## Arabidopsis thaliana DGR2 (Protein DUF642 L-GALACTONO-1,4-LACTONE-RESPONSIVE GENE 2) [Q94F20]

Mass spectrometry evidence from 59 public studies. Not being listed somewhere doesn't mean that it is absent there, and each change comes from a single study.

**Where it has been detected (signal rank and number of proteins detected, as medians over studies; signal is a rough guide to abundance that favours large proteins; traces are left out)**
leaf epidermis (Arabidopsis thaliana with Fusarium graminearum); no. 280 of 3600 (1 study)
shoot; no. 340 of 4100 (6 studies, 240 to 410)
cell suspension culture; no. 480 of 4800 (1 study)
root; no. 560 of 5700 (6 studies, 250 to 2700)
leaf; no. 430 of 2600 (8 studies, middle half 220 to 530)
leaf epidermis; no. 520 of 3700 (1 study)
seedling; no. 650 of 3800 (17 studies, middle half 480 to 950)
rosette; no. 740 of 3100 (4 studies, 300 to 1300)
whole plant; no. 950 of 4600 (5 studies, 300 to 2300)
seedling (Arabidopsis thaliana with Actinacidiphila bryophytorum); no. 850 of 2400 (1 study)
seedling (Arabidopsis thaliana with Actinacidiphila cocklensis); no. 860 of 2400 (1 study)
cultured cells; no. 1600 of 3500 (3 studies, 1000 to 3000)
seed; no. 3400 of 7800 (1 study)

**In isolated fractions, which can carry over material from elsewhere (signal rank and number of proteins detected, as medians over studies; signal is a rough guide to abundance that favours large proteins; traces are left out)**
rosette, apoplast; no. 30 of 820 (1 study)
leaf nuclei, nuclear extract; no. 68 of 1600 (1 study)
leaf apoplast, apoplastic fluid; no. 79 of 1800 (1 study)
leaf apoplast, apoplastic fluid (Arabidopsis thaliana with Albugo candida); no. 96 of 2000 (1 study)
leaf apoplast, apoplastic fluid (Arabidopsis thaliana with Albugo laibachii); no. 100 of 2000 (1 study)
inflorescence, nuclei-enriched extract; no. 140 of 3200 (1 study)
hypocotyl, membranes; no. 110 of 910 (1 study)
root, plasma membrane; no. 430 of 4800 (1 study)
leaf, cell wall; no. 340 of 2300 (1 study)
leaf, membranes; no. 680 of 2600 (1 study)
cell suspension culture, soluble fraction; no. 1100 of 6000 (1 study)

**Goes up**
phosphate vs phosphate-starved — Arabidopsis thaliana suspension cell cultures — 2-fold (n=4)
phosphite vs phosphate-starved — Arabidopsis thaliana suspension cell cultures — 2.5-fold (n=4)
G. diazotrophicus PAL5 volatiles (21 days) vs no volatiles — roots of Arabidopsis thaliana seedlings — 3.6-fold (n=3)
26 h vs 6 h after imbibition — seeds of Arabidopsis thaliana Col-0 — 19-fold (n=3)
imbibed (48 h) vs after-ripened seeds, monosomal fraction — seeds of Arabidopsis thaliana accession Col-0 — 9-fold (n=3)

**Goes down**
pNHP1 line vs wild type — leaves of 28-day-old Arabidopsis thaliana plants — 1.8-fold (n=3)
pNHP2 line vs wild type — leaves of 28-day-old Arabidopsis thaliana plants — 1.7-fold (n=3)
proUBQ10::sfGFP-MfnG (OMY-producing) vs wild type — roots of 14-day-old Arabidopsis thaliana seedlings grown on MS Gelzan plates — 3.1-fold (n=3)
cold acclimation vs non-acclimated — apoplastic cell wall-associated proteins extracted with CaCl2 from rosettes of Arabidopsis thaliana accession Col-0 — 1.5-fold (n=4)
48 h vs 26 h after imbibition — seeds of Arabidopsis thaliana Col-0 — 1.8-fold (n=3)
Cvi-0 vs Col-0, imbibed seeds, monosomal fraction — seeds of Arabidopsis thaliana accession Cvi-0 vs seeds of Arabidopsis thaliana accession Col-0 — 5.1-fold (n=3)
Cvi-0 vs Col-0, imbibed seeds, polysomal fraction — seeds of Arabidopsis thaliana accession Cvi-0 vs seeds of Arabidopsis thaliana accession Col-0 — 15-fold (n=3)
gun1-101 clpc1 double mutant (20 days) vs wild type (11 days) — seedlings of Arabidopsis thaliana Col-0 — 1.9-fold (n=3)
48 h white light vs 0 h (etiolated) — whole seedlings of Arabidopsis thaliana Col-0 grown 3 days in the dark — 1.6-fold (n=3)
72 h white light vs 0 h (etiolated) — whole seedlings of Arabidopsis thaliana Col-0 grown 3 days in the dark — 1.6-fold (n=3)
96 h white light vs 0 h (etiolated) — whole seedlings of Arabidopsis thaliana Col-0 grown 3 days in the dark — 1.7-fold (n=3)
snap33-1 mutant vs wild type — 12-day-old Arabidopsis thaliana seedlings — 2-fold (n=3)
proUBQ10::sfGFP-MfnG (OMY-producing) vs wild type — shoots of 14-day-old Arabidopsis thaliana seedlings grown on MS Gelzan plates — 1.8-fold (n=3)
carbon starvation vs control with carbon — Arabidopsis thaliana Col-0 plants — 1.6-fold (n=4)
nitrogen starvation vs control with nitrogen — Arabidopsis thaliana Col-0 plants — 7.5-fold (n=4)
carbon starvation vs control with carbon, in atg5 knockout — Arabidopsis thaliana plants — 2.6-fold (n=4)
nitrogen starvation vs control with nitrogen, in atg5 knockout — Arabidopsis thaliana plants — 12-fold (n=4); this study has 3 more such comparisons

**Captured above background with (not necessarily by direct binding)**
AtMC3-GFP pull-down vs wild-type (no GFP) pull-down, both after water withdrawal for 5 days — anti-GFP pull-downs from 3-week-old Arabidopsis thaliana plants — 4.7-fold (n=4)